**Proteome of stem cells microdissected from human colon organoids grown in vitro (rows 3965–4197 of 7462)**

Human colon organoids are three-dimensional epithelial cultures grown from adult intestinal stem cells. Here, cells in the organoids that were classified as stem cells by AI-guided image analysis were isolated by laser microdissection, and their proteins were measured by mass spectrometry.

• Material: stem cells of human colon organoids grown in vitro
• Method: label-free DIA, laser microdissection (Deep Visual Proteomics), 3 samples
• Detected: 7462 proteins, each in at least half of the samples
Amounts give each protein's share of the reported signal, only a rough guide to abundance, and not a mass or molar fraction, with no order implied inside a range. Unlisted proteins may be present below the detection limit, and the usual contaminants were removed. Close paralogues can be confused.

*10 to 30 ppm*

| Symbol | Description |
| --- | --- |
| AATF | Protein AATF |
| ABCB10 | ATP-binding cassette sub-family B member 10, mitochondrial |
| ABRAXAS2 | BRISC complex subunit Abraxas 2 |
| AFTPH | Aftiphilin |
| AGPAT3 | 1-acyl-sn-glycerol-3-phosphate acyltransferase gamma |
| AKAP8L | A-kinase anchor protein 8-like |
| ANKRD17 | Ankyrin repeat domain-containing protein 17 |
| ANKS6 | Ankyrin repeat and SAM domain-containing protein 6 |
| ANO10 | Anoctamin-10 |
| ANTXR2 | Anthrax toxin receptor 2 |
| ANXA8 | Annexin A8 |
| AOC3 | Amine oxidase [copper-containing] 3 |
| APLP2 | Amyloid beta precursor like protein 2 |
| APPL2 | DCC-interacting protein 13-beta |
| ARFGEF2 | Brefeldin A-inhibited guanine nucleotide-exchange protein 2 |
| ARG1 | Arginase-1 |
| ARHGAP26 | Rho GTPase-activating protein 26 |
| ARHGEF40 | Rho guanine nucleotide exchange factor 40 |
| ARL8A | ADP-ribosylation factor-like protein 8A |
| ASMTL | Probable bifunctional dTTP/UTP pyrophosphatase/methyltransferase protein |
| ATG16L1 | Autophagy-related protein 16-1 |
| ATG7 | Ubiquitin-like modifier-activating enzyme ATG7 |
| ATM | Serine-protein kinase ATM |
| ATP2C1 | Calcium-transporting ATPase type 2C member 1 |
| BCAR1 | Breast cancer anti-estrogen resistance protein 1 |
| BCL7C | B-cell CLL/lymphoma 7 protein family member C |
| BLOC1S1 | Biogenesis of lysosome-related organelles complex 1 subunit 1 |
| BRAT1 | Integrator complex assembly factor BRAT1 |
| BRD2 | Bromodomain-containing protein 2 |
| C19orf25 | UPF0449 protein C19orf25 |
| C9orf78 | Splicing factor C9orf78 |
| CAB39L | Calcium-binding protein 39-like |
| CADM4 | Cell adhesion molecule 4 |
| CAVIN1 | Caveolae-associated protein 1 |
| CBLL1 | E3 ubiquitin-protein ligase Hakai |
| CCDC186 | Coiled-coil domain-containing protein 186 |
| CCDC88C | Protein Daple |
| CCDC93 | Coiled-coil domain-containing protein 93 |
| CDIPT | CDP-diacylglycerol--inositol 3-phosphatidyltransferase |
| CDK12 | Cyclin-dependent kinase 12 |
| CLIC3 | Chloride intracellular channel protein 3 |
| CLYBL | Citramalyl-CoA lyase, mitochondrial |
| CMTR1 | Cap-specific mRNA (nucleoside-2'-O-)-methyltransferase 1 |
| CNN1 | Calponin-1 |
| CNNM4 | Metal transporter CNNM4 |
| COMMD9 | COMM domain-containing protein 9 |
| COPS7B | COP9 signalosome complex subunit 7b |
| CPNE2 | Copine-2 |
| CTSA | Lysosomal protective protein |
| CWC27 | Spliceosome-associated protein CWC27 homolog |
| CYP2A7 | Cytochrome P450 2A7 |
| CYP4F2 | Cytochrome P450 4F2 |
| CYP4X1 | Cytochrome P450 4X1 |
| DCK | Deoxycytidine kinase |
| DENND1A | DENN domain-containing protein 1A |
| DNASE2 | Deoxyribonuclease-2-alpha |
| DOCK9 | Dedicator of cytokinesis protein 9 |
| DPP6 | A-type potassium channel modulatory protein DPP6 |
| DPYSL3 | Dihydropyrimidinase-related protein 3 |
| DRAP1 | Dr1-associated corepressor |
| DVL2 | Segment polarity protein dishevelled homolog DVL-2 |
| DYSF | Dysferlin |
| ECT2 | Protein ECT2 |
| EFCAB6 | EF-hand calcium-binding domain-containing protein 6 |
| EFCC1 | EF-hand and coiled-coil domain-containing protein 1 |
| EIF1B | Eukaryotic translation initiation factor 1b |
| ELF3 | ETS-related transcription factor Elf-3 |
| ELP2 | Elongator complex protein 2 |
| EPHB4 | Ephrin type-B receptor 4 |
| EXOSC5 | Exosome complex component RRP46 |
| FAM91A1 | Protein FAM91A1 |
| FAM98A | Protein FAM98A |
| FCHO2 | F-BAR domain only protein 2 |
| FMNL1 | Formin-like protein 1 |
| GABPA | GA-binding protein alpha chain |
| GATM | Glycine amidinotransferase, mitochondrial |
| GCHFR | GTP cyclohydrolase 1 feedback regulatory protein |
| GDA | Guanine deaminase |
| GFM2 | Ribosome-releasing factor 2, mitochondrial |
| GGCX | Vitamin K-dependent gamma-carboxylase |
| GID8 | Glucose-induced degradation protein 8 homolog |
| GINS4 | DNA replication complex GINS protein SLD5 |
| GLTP | Glycolipid transfer protein |
| GNAI1 | Guanine nucleotide-binding protein G(i) subunit alpha-1 |
| GNPAT | Dihydroxyacetone phosphate acyltransferase |
| GOLPH3 | Golgi phosphoprotein 3 |
| GPR162 | Probable G-protein coupled receptor 162 |
| GPR39 | G-protein coupled receptor 39 |
| HDAC3 | Histone deacetylase 3 |
| HECTD3 | E3 ubiquitin-protein ligase HECTD3 |
| HIP1 | Huntingtin-interacting protein 1 |
| INTS5 | Integrator complex subunit 5 |
| INTS7 | Integrator complex subunit 7 |
| ITLN1 | Intelectin-1 |
| KDM2A | Lysine-specific demethylase 2A |
| KHNYN | Protein KHNYN |
| KLK10 | Kallikrein-10 |
| KRTCAP3 | Keratinocyte-associated protein 3 |
| LAMB3 | Laminin subunit beta-3 |
| LCP1 | Plastin-2 |
| LIMK2 | LIM domain kinase 2 |
| LLPH | Protein LLP homolog |
| LMF2 | Lipase maturation factor 2 |
| LPCAT3 | Lysophospholipid acyltransferase 5 |
| MAN2A2 | Alpha-mannosidase 2x |
| MAPK6 | Mitogen-activated protein kinase 6 |
| MBLAC2 | Acyl-coenzyme A thioesterase MBLAC2 |
| MDP1 | Magnesium-dependent phosphatase 1 |
| MED25 | Mediator of RNA polymerase II transcription subunit 25 |
| MGAT5 | Alpha-1,6-mannosylglycoprotein 6-beta-N-acetylglucosaminyltransferase A |
| MGMT | Methylated-DNA--protein-cysteine methyltransferase |
| MOCS2 | Molybdopterin synthase catalytic subunit |
| MRPL16 | Large ribosomal subunit protein uL16m |
| MRPL48 | Large ribosomal subunit protein mL48 |
| MRTFB | Myocardin-related transcription factor B |
| MSRA | Mitochondrial peptide methionine sulfoxide reductase |
| MST1R | Macrophage-stimulating protein receptor |
| MT-ND2 | NADH-ubiquinone oxidoreductase chain 2 |
| MTCL1 | Microtubule cross-linking factor 1 |
| MTTP | Microsomal triglyceride transfer protein large subunit |
| MZT2B | Mitotic-spindle organizing protein 2B |
| N4BP2L2 | NEDD4-binding protein 2-like 2 |
| NDC1 | Nucleoporin NDC1 |
| NECAP1 | Adaptin ear-binding coat-associated protein 1 |
| NECTIN3 | Nectin-3 |
| NFIB | Nuclear factor 1 B-type |
| NOL3 | Nucleolar protein 3 |
| NOL9 | Polynucleotide 5'-hydroxyl-kinase NOL9 |
| NQO2 | Ribosyldihydronicotinamide dehydrogenase [quinone] |
| NRBP1 | Nuclear receptor-binding protein |
| NSUN5 | 28S rRNA (cytosine-C(5))-methyltransferase |
| NT5E | 5'-nucleotidase |
| NUDT8 | Mitochondrial coenzyme A diphosphatase NUDT8 |
| OPTN | Optineurin |
| ORC2 | Origin recognition complex subunit 2 |
| ORC4 | Origin recognition complex subunit 4 |
| OSBPL9 | Oxysterol-binding protein-related protein 9 |
| PAK1IP1 | p21-activated protein kinase-interacting protein 1 |
| PDSS2 | All trans-polyprenyl-diphosphate synthase PDSS2 |
| PGM2L1 | Glucose 1,6-bisphosphate synthase |
| PHC2 | Polyhomeotic-like protein 2 |
| PHF2 | Lysine-specific demethylase PHF2 |
| PI4KA | Phosphatidylinositol 4-kinase alpha |
| PIGK | GPI-anchor transamidase |
| POGLUT1 | Protein O-glucosyltransferase 1 |
| POLB | DNA polymerase beta |
| PPDPF | Pancreatic progenitor cell differentiation and proliferation factor |
| PPM1B | Protein phosphatase 1B |
| PRXL2B | Prostamide/prostaglandin F synthase |
| PSME4 | Proteasome activator complex subunit 4 |
| PSRC1 | Proline/serine-rich coiled-coil protein 1 |
| PTER | N-acetyltaurine hydrolase |
| PTPRM | Receptor-type tyrosine-protein phosphatase mu |
| PTRHD1 | Putative peptidyl-tRNA hydrolase PTRHD1 |
| RAB27A | Ras-related protein Rab-27A |
| RAB27B | Ras-related protein Rab-27B |
| RAB3D | Ras-related protein Rab-3D |
| RAB8B | Ras-related protein Rab-8B |
| RAB9A | Ras-related protein Rab-9A |
| RALBP1 | RalA-binding protein 1 |
| RBM19 | Probable RNA-binding protein 19 |
| REPS2 | RalBP1-associated Eps domain-containing protein 2 |
| RFT1 | Man(5)GlcNAc(2)-PP-dolichol translocation protein RFT1 |
| RIC1 | Guanine nucleotide exchange factor subunit RIC1 |
| RNF31 | E3 ubiquitin-protein ligase RNF31 |
| RPRD2 | Regulation of nuclear pre-mRNA domain-containing protein 2 |
| RPS6KA4 | Ribosomal protein S6 kinase alpha-4 |
| RPUSD2 | Pseudouridylate synthase RPUSD2 |
| RRAS2 | Ras-related protein R-Ras2 |
| RREB1 | Ras-responsive element-binding protein 1 |
| RTN4IP1 | NAD(P)H oxidoreductase RTN4IP1, mitochondrial |
| RXRB | Retinoic acid receptor RXR-beta |
| SCFD2 | Sec1 family domain-containing protein 2 |
| SCGN | Secretagogin |
| SDAD1 | Protein SDA1 homolog |
| SEC24D | Protein transport protein Sec24D |
| SENP3 | Sentrin-specific protease 3 |
| SFXN2 | Sideroflexin-2 |
| SH2D4A | SH2 domain-containing protein 4A |
| SHH | Sonic hedgehog protein |
| SHPK | Sedoheptulokinase |
| SLC39A11 | Zinc transporter ZIP11 |
| SMNDC1 | Survival of motor neuron-related-splicing factor 30 |
| SMYD3 | Histone-lysine N-methyltransferase SMYD3 |
| SPIN1 | Spindlin-1 |
| ST6GALNAC1 | Alpha-N-acetylgalactosaminide alpha-2,6-sialyltransferase 1 |
| STAT5B | Signal transducer and activator of transcription 5B |
| STK25 | Serine/threonine-protein kinase 25 |
| STK38L | Serine/threonine-protein kinase 38-like |
| STRIP1 | Striatin-interacting protein 1 |
| SVIL | Supervillin |
| SYF2 | Pre-mRNA-splicing factor SYF2 |
| TAP1 | Antigen peptide transporter 1 |
| TAPBPL | Tapasin-related protein |
| TATDN1 | Deoxyribonuclease TATDN1 |
| TBC1D23 | TBC1 domain family member 23 |
| TBX3 | T-box transcription factor TBX3 |
| TELO2 | Telomere length regulation protein TEL2 homolog |
| THNSL1 | Threonine synthase-like 1 |
| TIMM29 | Mitochondrial import inner membrane translocase subunit Tim29 |
| TMBIM1 | Protein lifeguard 3 |
| TMBIM6 | Bax inhibitor 1 |
| TMED3 | Transmembrane emp24 domain-containing protein 3 |
| TMEM245 | Transmembrane protein 245 |
| TMX4 | Thioredoxin-related transmembrane protein 4 |
| TOMM7 | Mitochondrial import receptor subunit TOM7 homolog |
| TOR1AIP2 | Torsin-1A-interacting protein 2 |
| TPRN | Taperin |
| TRAF2 | TNF receptor-associated factor 2 |
| TRAM1 | Translocating chain-associated membrane protein 1 |
| TRIM47 | E3 ubiquitin-protein ligase TRIM47 |
| TTC27 | Tetratricopeptide repeat protein 27 |
| TTC4 | Tetratricopeptide repeat protein 4 |
| UBE4B | Ubiquitin conjugation factor E4 B |
| UBLCP1 | Ubiquitin-like domain-containing CTD phosphatase 1 |
| UBR7 | Putative E3 ubiquitin-protein ligase UBR7 |
| UCK2 | Uridine-cytidine kinase 2 |
| UHRF1 | E3 ubiquitin-protein ligase UHRF1 |
| USP6NL | USP6 N-terminal-like protein |
| UTP4 | U3 small nucleolar RNA-associated protein 4 homolog |
| VAMP7 | Vesicle-associated membrane protein 7 |
| VCPIP1 | Deubiquitinating protein VCPIP1 |
| VPS35L | VPS35 endosomal protein-sorting factor-like |
| WASHC3 | WASH complex subunit 3 |
| WDR26 | WD repeat-containing protein 26 |
| WDR46 | WD repeat-containing protein 46 |
| YIPF4 | Protein YIPF4 |
| ZC3HC1 | Zinc finger C3HC-type protein 1 |
| ZFPL1 | Zinc finger protein-like 1 |
| ZMYM3 | Zinc finger MYM-type protein 3 |
| ZNF106 | Zinc finger protein 106 |
| ZNF687 | Zinc finger protein 687 |
| ZNG1B | Zinc-regulated GTPase metalloprotein activator 1B |